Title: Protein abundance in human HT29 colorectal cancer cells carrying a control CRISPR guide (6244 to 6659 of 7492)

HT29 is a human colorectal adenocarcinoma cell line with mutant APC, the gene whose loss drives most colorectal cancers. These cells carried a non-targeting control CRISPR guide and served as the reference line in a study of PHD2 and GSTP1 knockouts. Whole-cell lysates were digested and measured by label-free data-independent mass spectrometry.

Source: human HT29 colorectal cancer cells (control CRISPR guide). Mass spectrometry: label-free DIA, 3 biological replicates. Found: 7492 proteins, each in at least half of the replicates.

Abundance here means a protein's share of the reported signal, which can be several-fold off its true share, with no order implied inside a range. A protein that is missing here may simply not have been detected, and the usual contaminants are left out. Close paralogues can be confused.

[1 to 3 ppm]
gene	protein id	protein name
ABAT	P80404	4-aminobutyrate aminotransferase, mitochondrial
ABL2	P42684	Tyrosine-protein kinase ABL2
AGAP2	Q99490	Arf-GAP with GTPase, ANK repeat and PH domain-containing protein 2
AGGF1	Q8N302	Angiogenic factor with G patch and FHA domains 1
AGPAT3	Q9NRZ7	1-acyl-sn-glycerol-3-phosphate acyltransferase gamma
ALG3	Q92685	Dol-P-Man:Man(5)GlcNAc(2)-PP-Dol alpha-1,3-mannosyltransferase
AMMECR1	Q9Y4X0	Nuclear protein AMMECR1
AMPD3	Q01432	AMP deaminase 3
ANK3	Q12955	Ankyrin-3
ANKRD49	Q8WVL7	Ankyrin repeat domain-containing protein 49
ANKRD50	Q9ULJ7	Ankyrin repeat domain-containing protein 50
ANTXR1	Q9H6X2	Anthrax toxin receptor 1
AP4B1	Q9Y6B7	AP-4 complex subunit beta-1
AP5M1	Q9H0R1	AP-5 complex subunit mu-1
APC	P25054	Adenomatous polyposis coli protein
APEX2	Q9UBZ4	DNA-(apurinic or apyrimidinic site) endonuclease 2
ARAP3	Q8WWN8	Arf-GAP with Rho-GAP domain, ANK repeat and PH domain-containing protein 3
AREG	P15514	Amphiregulin
ARFGEF3	Q5TH69	Brefeldin A-inhibited guanine nucleotide-exchange protein 3
ARHGAP19	Q14CB8	Rho GTPase-activating protein 19
ARHGAP21	Q5T5U3	Rho GTPase-activating protein 21
ARHGAP32	A7KAX9	Rho GTPase-activating protein 32
ARHGAP39	Q9C0H5	Rho GTPase-activating protein 39
ARHGAP5	Q13017	Rho GTPase-activating protein 5
ARHGEF11	O15085	Rho guanine nucleotide exchange factor 11
ARHGEF17	Q96PE2	Rho guanine nucleotide exchange factor 17
ASAP2	O43150	Arf-GAP with SH3 domain, ANK repeat and PH domain-containing protein 2
ASPM	Q8IZT6	Abnormal spindle-like microcephaly-associated protein
ATAT1	Q5SQI0	Alpha-tubulin N-acetyltransferase 1
ATF6	P18850	Cyclic AMP-dependent transcription factor ATF-6 alpha
ATG2A	Q2TAZ0	Autophagy-related protein 2 homolog A
ATG4C	Q96DT6	Cysteine protease ATG4C
ATP2B3	Q16720	Plasma membrane calcium-transporting ATPase 3
ATP9A	O75110	Probable phospholipid-transporting ATPase IIA
BAK1	Q16611	Bcl-2 homologous antagonist/killer
BBX	Q8WY36	HMG box transcription factor BBX
BLTP2	Q14667	Bridge-like lipid transfer protein family member 2
BLTP3A	Q6BDS2	Bridge-like lipid transfer protein family member 3A
BLTP3B	A0JNW5	Bridge-like lipid transfer protein family member 3B
BORCS6	Q96GS4	BLOC-1-related complex subunit 6
BPGM	P07738	Bisphosphoglycerate mutase
BTBD1	Q9H0C5	BTB/POZ domain-containing protein 1
C1orf50	Q9BV19	Uncharacterized protein C1orf50
C2CD2	Q9Y426	C2 domain-containing protein 2
C5orf24	Q7Z6I8	UPF0461 protein C5orf24
C6orf120	Q7Z4R8	UPF0669 protein C6orf120
C6orf47	O95873	Uncharacterized protein C6orf47
CAMK1	Q14012	Calcium/calmodulin-dependent protein kinase type 1
CAMLG	P49069	Guided entry of tail-anchored proteins factor CAMLG
CAV2	P51636	Caveolin-2
CCDC71	Q8IV32	Coiled-coil domain-containing protein 71
CCNC	P24863	Cyclin-C
CCNF	P41002	Cyclin-F
CCNT2	O60583	Cyclin-T2
CDCA7	Q9BWT1	Cell division cycle-associated protein 7
CDK16	Q00536	Cyclin-dependent kinase 16
CDKN3	Q16667	Cyclin-dependent kinase inhibitor 3
CDR2	Q01850	Cerebellar degeneration-related protein 2
CDR2L	Q86X02	Cerebellar degeneration-related protein 2-like
CENPA	P49450	Histone H3-like centromeric protein A
CENPB	P07199	Major centromere autoantigen B
CENPO	Q9BU64	Centromere protein O
CENPS	Q8N2Z9	Centromere protein S
CENPU	Q71F23	Centromere protein U
CEP135	Q66GS9	Centrosomal protein of 135 kDa
CEP192	Q8TEP8	Centrosomal protein of 192 kDa
CEP250	Q9BV73	Centrosome-associated protein CEP250
CEP41	Q9BYV8	Centrosomal protein of 41 kDa
CEP76	Q8TAP6	Centrosomal protein of 76 kDa
CEP95	Q96GE4	Centrosomal protein of 95 kDa
CHD3	Q12873	Chromodomain-helicase-DNA-binding protein 3
CHSY1	Q86X52	Chondroitin sulfate synthase 1
CLCN3	P51790	H(+)/Cl(-) exchange transporter 3
CLCN7	P51798	H(+)/Cl(-) exchange transporter 7
CLK2	P49760	Dual specificity protein kinase CLK2
CLSPN	Q9HAW4	Claspin
CMIP	Q8IY22	C-Maf-inducing protein
CNKSR1	Q969H4	Connector enhancer of kinase suppressor of ras 1
CNNM4	Q6P4Q7	Metal transporter CNNM4
CNOT6L	Q96LI5	CCR4-NOT transcription complex subunit 6-like
COMMD5	Q9GZQ3	COMM domain-containing protein 5
COMTD1	Q86VU5	Catechol O-methyltransferase domain-containing protein 1
CPE	P16870	Carboxypeptidase E
CPEB4	Q17RY0	Cytoplasmic polyadenylation element-binding protein 4
CRADD	P78560	Death domain-containing protein CRADD
CRTC2	Q53ET0	CREB-regulated transcription coactivator 2
CTDSP1	Q9GZU7	Carboxy-terminal domain RNA polymerase II polypeptide A small phosphatase 1
CTNNBIP1	Q9NSA3	Beta-catenin-interacting protein 1
CTSH	P09668	Pro-cathepsin H
CUL7	Q14999	Cullin-7
CWF19L2	Q2TBE0	CWF19-like protein 2
CYBRD1	Q53TN4	Plasma membrane ascorbate-dependent reductase CYBRD1
D2HGDH	Q8N465	D-2-hydroxyglutarate dehydrogenase, mitochondrial
DCAF12	Q5T6F0	DDB1- and CUL4-associated factor 12
DCAF6	Q58WW2	DDB1- and CUL4-associated factor 6
DEPDC1B	Q8WUY9	DEP domain-containing protein 1B
DHRS11	Q6UWP2	Dehydrogenase/reductase SDR family member 11
DHRS13	Q6UX07	Dehydrogenase/reductase SDR family member 13
DHTKD1	Q96HY7	2-oxoadipate dehydrogenase complex component E1
DNAAF2	Q9NVR5	Protein kintoun
DNAJC30	Q96LL9	DnaJ homolog subfamily C member 30, mitochondrial
DPY19L4	Q7Z388	Probable C-mannosyltransferase DPY19L4
DUSP6	Q16828	Dual specificity protein phosphatase 6
DVL3	Q92997	Segment polarity protein dishevelled homolog DVL-3
DYNC2I2	Q96EX3	Cytoplasmic dynein 2 intermediate chain 2
E2F6	O75461	Transcription factor E2F6
E4F1	Q66K89	Transcription factor E4F1
EEF1AKMT2	Q5JPI9	EEF1A lysine methyltransferase 2
ELF2	Q15723	ETS-related transcription factor Elf-2
EPHB2	P29323	Ephrin type-B receptor 2
ERICH1	Q86X53	Glutamate-rich protein 1
ETV6	P41212	Transcription factor ETV6
EXTL3	O43909	Exostosin-like 3
FAM111A	Q96PZ2	Serine protease FAM111A
FASTKD3	Q14CZ7	FAST kinase domain-containing protein 3, mitochondrial
FBXL19	Q6PCT2	F-box/LRR-repeat protein 19
FBXL8	Q96CD0	F-box/LRR-repeat protein 8
FBXW4	P57775	F-box/WD repeat-containing protein 4
FBXW9	Q5XUX1	F-box/WD repeat-containing protein 9
FCHSD1	Q86WN1	F-BAR and double SH3 domains protein 1
FGF2	P09038	Fibroblast growth factor 2
FHIP1B	Q8N612	FHF complex subunit HOOK-interacting protein 1B
FHL1	Q13642	Four and a half LIM domains protein 1
FLVCR1	Q9Y5Y0	Choline/ethanolamine transporter FLVCR1
FOXM1	Q08050	Forkhead box protein M1
FOXP4	Q8IVH2	Forkhead box protein P4
FUT11	Q495W5	GDP-fucose protein O-fucosyltransferase 4
GABPB1	Q06547	GA-binding protein subunit beta-1
GAL	P22466	Galanin peptides
GAS2L3	Q86XJ1	GAS2-like protein 3
GMEB2	Q9UKD1	Glucocorticoid modulatory element-binding protein 2
GPBP1L1	Q9HC44	Vasculin-like protein 1
GPD1	P21695	Glycerol-3-phosphate dehydrogenase [NAD(+)], cytoplasmic
GPR107	Q5VW38	Protein GPR107
GPR39	O43194	G-protein coupled receptor 39
GPS2	Q13227	G protein pathway suppressor 2
GRAMD1A	Q96CP6	Protein Aster-A
GSTCD	Q8NEC7	Glutathione S-transferase C-terminal domain-containing protein
GTPBP2	Q9BX10	GTP-binding protein 2
HASPIN	Q8TF76	Serine/threonine-protein kinase haspin
HDAC4	P56524	Histone deacetylase 4
HEATR5A	Q86XA9	HEAT repeat-containing protein 5A
HMGCR	P04035	3-hydroxy-3-methylglutaryl-coenzyme A reductase
HMGN3	Q15651	High mobility group nucleosome-binding domain-containing protein 3
HMGN4	O00479	High mobility group nucleosome-binding domain-containing protein 4
HS3ST1	O14792	Heparan sulfate glucosamine 3-O-sulfotransferase 1
HYAL2	Q12891	Hyaluronidase-2
HYCC1	Q9BYI3	Hyccin
IAH1	Q2TAA2	Isoamyl acetate-hydrolyzing esterase 1 homolog
ICOSLG	O75144	ICOS ligand
IFFO2	Q5TF58	Intermediate filament family orphan 2
IFT56	A0AVF1	Intraflagellar transport protein 56
IFT74	Q96LB3	Intraflagellar transport protein 74 homolog
IFT81	Q8WYA0	Intraflagellar transport protein 81 homolog
IMPA2	O14732	Inositol monophosphatase 2
INO80B	Q9C086	INO80 complex subunit B
INPP4B	O15327	Inositol polyphosphate 4-phosphatase type II
IRF6	O14896	Interferon regulatory factor 6
ITFG2	Q969R8	KICSTOR complex protein ITFG2
ITM2B	Q9Y287	Integral membrane protein 2B
JAK1	P23458	Tyrosine-protein kinase JAK1
JRKL	Q9Y4A0	Jerky protein homolog-like
KANSL2	Q9H9L4	KAT8 regulatory NSL complex subunit 2
KANSL3	Q9P2N6	KAT8 regulatory NSL complex subunit 3
KAT5	Q92993	Histone acetyltransferase KAT5
KCNAB2	Q13303	Voltage-gated potassium channel subunit beta-2
KCNN4	O15554	Intermediate conductance calcium-activated potassium channel protein 4
KDF1	Q8NAX2	Keratinocyte differentiation factor 1
KIAA1191	Q96A73	Putative monooxygenase p33MONOX
KLHDC10	Q6PID8	Kelch domain-containing protein 10
KLHL11	Q9NVR0	Kelch-like protein 11
KLHL7	Q8IXQ5	Kelch-like protein 7
KRTCAP3	Q53RY4	Keratinocyte-associated protein 3
KXD1	Q9BQD3	KxDL motif-containing protein 1
LACTB	P83111	Serine beta-lactamase-like protein LACTB, mitochondrial
LAMC2	Q13753	Laminin subunit gamma-2
LAMTOR4	Q0VGL1	Ragulator complex protein LAMTOR4
LARGE2	Q8N3Y3	Xylosyl- and glucuronyltransferase LARGE2
LCMT2	O60294	tRNA wybutosine-synthesizing protein 4
LCN2	P80188	Neutrophil gelatinase-associated lipocalin
LCOR	Q96JN0	Ligand-dependent corepressor
LDB1	Q86U70	LIM domain-binding protein 1
LIMK2	P53671	LIM domain kinase 2
LIN9	Q5TKA1	Protein lin-9 homolog
LRRC45	Q96CN5	Leucine-rich repeat-containing protein 45
LRRC8C	Q8TDW0	Volume-regulated anion channel subunit LRRC8C
LSM10	Q969L4	U7 snRNA-associated Sm-like protein LSm10
LTO1	Q8WV07	Protein LTO1 homolog
MADD	Q8WXG6	MAP kinase-activating death domain protein
MAGEA3	P43357	Melanoma-associated antigen 3
MAML1	Q92585	Mastermind-like protein 1
MAN2C1	Q9NTJ4	Alpha-mannosidase 2C1
MBTD1	Q05BQ5	MBT domain-containing protein 1
MBTPS1	Q14703	Membrane-bound transcription factor site-1 protease
MCC	P23508	Colorectal mutant cancer protein
MED26	O95402	Mediator of RNA polymerase II transcription subunit 26
METAP1D	Q6UB28	Methionine aminopeptidase 1D, mitochondrial
METTL8	Q9H825	tRNA N(3)-cytidine methyltransferase METTL8, mitochondrial
MFSD5	Q6N075	Molybdate-anion transporter
MGAT5	Q09328	Alpha-1,6-mannosylglycoprotein 6-beta-N-acetylglucosaminyltransferase A
MICAL2	O94851	[F-actin]-monooxygenase MICAL2
MIEF1	Q9NQG6	Mitochondrial dynamics protein MIEF1
MITD1	Q8WV92	MIT domain-containing protein 1
MLX	Q9UH92	Max-like protein X
MLXIP	Q9HAP2	MLX-interacting protein
MLYCD	O95822	Malonyl-CoA decarboxylase, mitochondrial
MPC1	Q9Y5U8	Mitochondrial pyruvate carrier 1
MRNIP	Q6NTE8	MRN complex-interacting protein
MROH1	Q8NDA8	Maestro heat-like repeat-containing protein family member 1
MSL1	Q68DK7	Male-specific lethal 1 homolog
MT-CO3	P00414	Cytochrome c oxidase subunit 3
MTERF1	Q99551	Transcription termination factor 1, mitochondrial
MTFR1	Q15390	Mitochondrial fission regulator 1
MTFR1L	Q9H019	Mitochondrial fission regulator 1-like
MTHFSD	Q2M296	Methenyltetrahydrofolate synthase domain-containing protein
MTMR12	Q9C0I1	Myotubularin-related protein 12
MYO10	Q9HD67	Unconventional myosin-X
N4BP1	O75113	NEDD4-binding protein 1
NABP2	Q9BQ15	SOSS complex subunit B1
NAGS	Q8N159	N-acetylglutamate synthase, mitochondrial
NAXD	Q8IW45	ATP-dependent (S)-NAD(P)H-hydrate dehydratase
NCOA3	Q9Y6Q9	Nuclear receptor coactivator 3
NDEL1	Q9GZM8	Nuclear distribution protein nudE-like 1
NEBL	O76041	Nebulette
NECTIN1	Q15223	Nectin-1
NEDD4	P46934	E3 ubiquitin-protein ligase NEDD4
NEK3	P51956	Serine/threonine-protein kinase Nek3
NEMP1	O14524	Nuclear envelope integral membrane protein 1
NEURL4	Q96JN8	Neuralized-like protein 4
NFKBIE	O00221	NF-kappa-B inhibitor epsilon
NME6	O75414	Nucleoside diphosphate kinase 6
NOCT	Q9UK39	Nocturnin
NOMO3/NOMO2	P69849	BOS complex subunit NOMO3
NOVA2	Q9UNW9	RNA-binding protein Nova-2
NPAT	Q14207	Protein NPAT
NPEPL1	Q8NDH3	Probable aminopeptidase NPEPL1
NSD1	Q96L73	Histone-lysine N-methyltransferase, H3 lysine-36 specific
NUDT6	P53370	Nucleoside diphosphate-linked moiety X motif 6
NXT2	Q9NPJ8	NTF2-related export protein 2
OGFOD2	Q6N063	2-oxoglutarate and iron-dependent oxygenase domain-containing protein 2
OTUD3	Q5T2D3	OTU domain-containing protein 3
PAN3	Q58A45	PAN2-PAN3 deadenylation complex subunit PAN3
PBX2	P40425	Pre-B-cell leukemia transcription factor 2
PDCD7	Q8N8D1	Programmed cell death protein 7
PEDS1	A5PLL7	Plasmanylethanolamine desaturase 1
PEG10	Q86TG7	Retrotransposon-derived protein PEG10
PHAF1	Q9BSU1	Phagosome assembly factor 1
PHLDB1	Q86UU1	Pleckstrin homology-like domain family B member 1
PIAS4	Q8N2W9	E3 SUMO-protein ligase PIAS4
PICK1	Q9NRD5	PRKCA-binding protein
PIGO	Q8TEQ8	GPI ethanolamine phosphate transferase 3, catalytic subunit
PIK3CD	O00329	Phosphatidylinositol 4,5-bisphosphate 3-kinase catalytic subunit delta isoform
PLA2G15	Q8NCC3	Lysosomal phospholipase A and acyltransferase
PPM1L	Q5SGD2	Protein phosphatase 1L
PPP1R9A	Q9ULJ8	Neurabin-1
PRDM10	Q9NQV6	PR domain zinc finger protein 10
PRKAG2	Q9UGJ0	5'-AMP-activated protein kinase subunit gamma-2
PRKCA	P17252	Protein kinase C alpha type
PSD3	Q9NYI0	PH and SEC7 domain-containing protein 3
PXK	Q7Z7A4	PX domain-containing protein kinase-like protein
RAB11FIP5	Q9BXF6	Rab11 family-interacting protein 5
RAB3IL1	Q8TBN0	Guanine nucleotide exchange factor for Rab-3A
RAB4B	P61018	Ras-related protein Rab-4B
RAB6B	Q9NRW1	Ras-related protein Rab-6B
RAD54L2	Q9Y4B4	Helicase ARIP4
RALGPS2	Q86X27	Ras-specific guanine nucleotide-releasing factor RalGPS2
RBCK1	Q9BYM8	RanBP-type and C3HC4-type zinc finger-containing protein 1
RC3H1	Q5TC82	Roquin-1
RELB	Q01201	Transcription factor RelB
REPS2	Q8NFH8	RalBP1-associated Eps domain-containing protein 2
RFWD3	Q6PCD5	E3 ubiquitin-protein ligase RFWD3
RGP1	Q92546	RAB6A-GEF complex partner protein 2
RIGI	O95786	Antiviral innate immune response receptor RIG-I
RILPL1	Q5EBL4	RILP-like protein 1
RIOX1	Q9H6W3	Ribosomal oxygenase 1
RLIM	Q9NVW2	E3 ubiquitin-protein ligase RLIM
RMDN2	Q96LZ7	Regulator of microtubule dynamics protein 2
RMI1	Q9H9A7	RecQ-mediated genome instability protein 1
RND3	P61587	Rho-related GTP-binding protein RhoE
RNF169	Q8NCN4	E3 ubiquitin-protein ligase RNF169
RNF216	Q9NWF9	E3 ubiquitin-protein ligase RNF216
RP9	Q8TA86	Retinitis pigmentosa 9 protein
RSAD1	Q9HA92	Radical S-adenosyl methionine domain-containing protein 1, mitochondrial
RUNDC1	Q96C34	RUN domain-containing protein 1
RUNX3	Q13761	Runt-related transcription factor 3
SASS6	Q6UVJ0	Spindle assembly abnormal protein 6 homolog
SCNM1	Q9BWG6	Sodium channel modifier 1
SCYL3	Q8IZE3	Protein-associating with the carboxyl-terminal domain of ezrin
SEMA4C	Q9C0C4	Semaphorin-4C
SENP1	Q9P0U3	Sentrin-specific protease 1
SEPSECS	Q9HD40	O-phosphoseryl-tRNA(Sec) selenium transferase
SERAC1	Q96JX3	Protein SERAC1
SESTD1	Q86VW0	SEC14 domain and spectrin repeat-containing protein 1
SFR1	Q86XK3	Swi5-dependent recombination DNA repair protein 1 homolog
SGMS1	Q86VZ5	Phosphatidylcholine:ceramide cholinephosphotransferase 1
SH2B1	Q9NRF2	SH2B adapter protein 1
SHB	Q15464	SH2 domain-containing adapter protein B
SHQ1	Q6PI26	Protein SHQ1 homolog
SHROOM3	Q8TF72	Protein Shroom3
SIKE1	Q9BRV8	Suppressor of IKBKE 1
SIRT2	Q8IXJ6	NAD-dependent protein deacetylase sirtuin-2
SIRT7	Q9NRC8	NAD-dependent protein deacetylase sirtuin-7
SLC20A2	Q08357	Sodium-dependent phosphate transporter 2
SLC25A21	Q9BQT8	Mitochondrial 2-oxodicarboxylate carrier
SLC37A3	Q8NCC5	Sugar phosphate exchanger 3
SLC38A10	Q9HBR0	Solute carrier family 38 member 10
SLC9A7	Q96T83	Sodium/hydrogen exchanger 7
SLCO4A1	Q96BD0	Solute carrier organic anion transporter family member 4A1
SMAD1	Q15797	Mothers against decapentaplegic homolog 1
SMG7	Q92540	Nonsense-mediated mRNA decay factor SMG7
SMIM12	Q96EX1	Small integral membrane protein 12
SMIM26	A0A096LP01	Small integral membrane protein 26
SMOX	Q9NWM0	Spermine oxidase
SMYD2	Q9NRG4	N-lysine methyltransferase SMYD2
SNAP47	Q5SQN1	Synaptosomal-associated protein 47
SNAPC4	Q5SXM2	snRNA-activating protein complex subunit 4
SNRNP35	Q16560	U11/U12 small nuclear ribonucleoprotein 35 kDa protein
SNTB1	Q13884	Beta-1-syntrophin
SNX19	Q92543	Sorting nexin-19
SNX24	Q9Y343	Sorting nexin-24
SP3	Q02447	Transcription factor Sp3
SPIRE1	Q08AE8	Protein spire homolog 1
SRSF8	Q9BRL6	Serine/arginine-rich splicing factor 8
STAMBPL1	Q96FJ0	AMSH-like protease
STARD3	Q14849	StAR-related lipid transfer protein 3
STARD3NL	O95772	STARD3 N-terminal-like protein
STK17A	Q9UEE5	Serine/threonine-protein kinase 17A
STK17B	O94768	Serine/threonine-protein kinase 17B
SULT2B1	O00204	Sulfotransferase 2B1
SUPT20H	Q8NEM7	Transcription factor SPT20 homolog
TACSTD2	P09758	Tumor-associated calcium signal transducer 2
TAF1C	Q15572	TATA box-binding protein-associated factor RNA polymerase I subunit C
TAF5L	O75529	TAF5-like RNA polymerase II p300/CBP-associated factor-associated factor 65 kDa subunit 5L
TAOK3	Q9H2K8	Serine/threonine-protein kinase TAO3
TARS3	A2RTX5	Threonine--tRNA ligase 2, cytoplasmic
TBC1D23	Q9NUY8	TBC1 domain family member 23
TBC1D7	Q9P0N9	TBC1 domain family member 7
TCIRG1	Q13488	V-type proton ATPase 116 kDa subunit a 3
TDRKH	Q9Y2W6	Tudor and KH domain-containing protein
TERF1	P54274	Telomeric repeat-binding factor 1
TGFBRAP1	Q8WUH2	Transforming growth factor-beta receptor-associated protein 1
TJAP1	Q5JTD0	Tight junction-associated protein 1
TM7SF2	O76062	Delta(14)-sterol reductase TM7SF2
TMCC3	Q9ULS5	Transmembrane and coiled-coil domain protein 3
TMEM102	Q8N9M5	Transmembrane protein 102
TMEM186	Q96B77	Transmembrane protein 186
TMEM9B	Q9NQ34	Transmembrane protein 9B
TMLHE	Q9NVH6	Trimethyllysine dioxygenase, mitochondrial
TNFRSF6B	O95407	Tumor necrosis factor receptor superfamily member 6B
TNFSF9	P41273	Tumor necrosis factor ligand superfamily member 9
TNIP1	Q15025	TNFAIP3-interacting protein 1
TNRC18	O15417	Trinucleotide repeat-containing gene 18 protein
TNRC6C	Q9HCJ0	Trinucleotide repeat-containing gene 6C protein
TOB2	Q14106	Protein Tob2
TOR3A	Q9H497	Torsin-3A
TP53	P04637	Cellular tumor antigen p53
TRAPPC2/TRAPPC2B	P0DI81	Trafficking protein particle complex subunit 2
TRIM37	O94972	E3 ubiquitin-protein ligase TRIM37
TRIM38	O00635	E3 ubiquitin-protein ligase TRIM38
TRPM4	Q8TD43	Transient receptor potential cation channel subfamily M member 4
TTC13	Q8NBP0	Tetratricopeptide repeat protein 13
TTC33	Q6PID6	Tetratricopeptide repeat protein 33
TTF1	Q15361	Transcription termination factor 1
TTL	Q8NG68	Tubulin--tyrosine ligase
TULP3	O75386	Tubby-related protein 3
TUT4	Q5TAX3	Terminal uridylyltransferase 4
TYW5	A2RUC4	tRNA wybutosine-synthesizing protein 5
UBE2F	Q969M7	NEDD8-conjugating enzyme UBE2F
UBE2J1	Q9Y385	Ubiquitin-conjugating enzyme E2 J1
UBL3	O95164	Ubiquitin-like protein 3
UBN2	Q6ZU65	Ubinuclein-2
UBR3	Q6ZT12	E3 ubiquitin-protein ligase UBR3
UBTD2	Q8WUN7	Ubiquitin domain-containing protein 2
UHMK1	Q8TAS1	Serine/threonine-protein kinase Kist
UIMC1	Q96RL1	BRCA1-A complex subunit RAP80
URM1	Q9BTM9	Ubiquitin-related modifier 1
USB1	Q9BQ65	U6 snRNA phosphodiesterase 1
USP1	O94782	Ubiquitin carboxyl-terminal hydrolase 1
USP38	Q8NB14	Ubiquitin carboxyl-terminal hydrolase 38
USP40	Q9NVE5	Ubiquitin carboxyl-terminal hydrolase 40
USP42	Q9H9J4	Ubiquitin carboxyl-terminal hydrolase 42
VCF1	Q969W3	Protein VCF1
VGLL4	Q14135	Transcription cofactor vestigial-like protein 4
VPS37A	Q8NEZ2	Vacuolar protein sorting-associated protein 37A
VSIR	Q9H7M9	V-type immunoglobulin domain-containing suppressor of T-cell activation
WDR47	O94967	WD repeat-containing protein 47
WDR81	Q562E7	WD repeat-containing protein 81
WHR1	P49842	Winged helix repair factor 1
XPA	P23025	DNA repair protein complementing XP-A cells
XXYLT1	Q8NBI6	Xyloside xylosyltransferase 1
YAE1	Q9NRH1	Protein YAE1 homolog
YIPF2	Q9BWQ6	Protein YIPF2
YJU2B	P13994	Probable splicing factor YJU2B
ZBED1	O96006	E3 SUMO-protein ligase ZBED1
ZBTB7A	O95365	Zinc finger and BTB domain-containing protein 7A
ZC3HAV1L	Q96H79	Zinc finger CCCH-type antiviral protein 1-like
ZCCHC17	Q9NP64	Zinc finger CCHC domain-containing protein 17
ZCCHC7	Q8N3Z6	Zinc finger CCHC domain-containing protein 7
ZDHHC7	Q9NXF8	Palmitoyltransferase ZDHHC7
ZER1	Q7Z7L7	Protein zer-1 homolog
ZFAND6	Q6FIF0	AN1-type zinc finger protein 6
ZNF121	P58317	Zinc finger protein 121
ZNF124	Q15973	Zinc finger protein 124
ZNF195	O14628	Zinc finger protein 195
ZNF267	Q14586	Zinc finger protein 267
ZNF316	A6NFI3	Zinc finger protein 316
ZNF346	Q9UL40	Zinc finger protein 346
ZNF430	Q9H8G1	Zinc finger protein 430
ZNF440	Q8IYI8	Zinc finger protein 440
ZNF48	Q96MX3	Zinc finger protein 48
ZNF507	Q8TCN5	Zinc finger protein 507
ZNF525	Q8N782	Zinc finger protein 525
ZNF627	Q7L945	Zinc finger protein 627
ZNF696	Q9H7X3	Zinc finger protein 696
ZNHIT1	O43257	Zinc finger HIT domain-containing protein 1
ZNRF1	Q8ND25	E3 ubiquitin-protein ligase ZNRF1